## PA4078 – Probable nonribosomal peptide synthetase in Pseudomonas aeruginosa

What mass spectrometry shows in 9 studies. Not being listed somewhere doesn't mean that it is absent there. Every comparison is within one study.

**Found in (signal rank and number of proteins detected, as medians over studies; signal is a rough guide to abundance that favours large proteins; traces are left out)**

• cultured cells | #650 of 3100 (8 studies, middle half 310 to 1500)
• cultured cells (Pseudomonas aeruginosa with Pseudomonas phage phiKZ) | #650 of 3000 (2 studies, 590 to 700)

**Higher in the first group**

• hydrogen peroxide (2 h) vs untreated 2 h control — Pseudomonas aeruginosa clinical isolate LESB58 grown in cation-adjusted Mueller-Hinton broth — 2.6× (n=4)

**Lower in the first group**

• aztreonam (4 h) vs untreated 4 h control — Pseudomonas aeruginosa clinical isolate LESB58 grown in cation-adjusted Mueller-Hinton broth — 1.8× (n=4)
• piperacillin (4 h) vs untreated 4 h control — Pseudomonas aeruginosa clinical isolate LESB58 grown in cation-adjusted Mueller-Hinton broth — 1.5× (n=4)
• oxaborole-resistant mutant 5 vs wild type — Pseudomonas aeruginosa cultured in LB medium to early stationary phase — 2.5× (n=4)
• oxaborole-resistant mutant 7 vs wild type — Pseudomonas aeruginosa cultured in LB medium to early stationary phase — 2.6× (n=4)
• oxaborole-resistant mutant 10 vs wild type — Pseudomonas aeruginosa cultured in LB medium to early stationary phase — 3.9× (n=4)
• oxaborole-resistant mutant 11 vs wild type — Pseudomonas aeruginosa cultured in LB medium to early stationary phase — 9.1× (n=4)